CTSZ cathepsin X in Felis catus [M3VVI7]

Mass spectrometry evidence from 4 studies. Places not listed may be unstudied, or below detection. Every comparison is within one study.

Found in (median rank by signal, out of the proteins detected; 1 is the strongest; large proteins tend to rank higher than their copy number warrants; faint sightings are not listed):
urine | no. 130 of 200 (1 study)
renal cortex | no. 1100 of 2600 (1 study)
renal medulla | no. 1100 of 2400 (1 study)
oocytes | no. 1300 of 3200 (1 study)
connective tissue | no. 1000 of 1800 (1 study)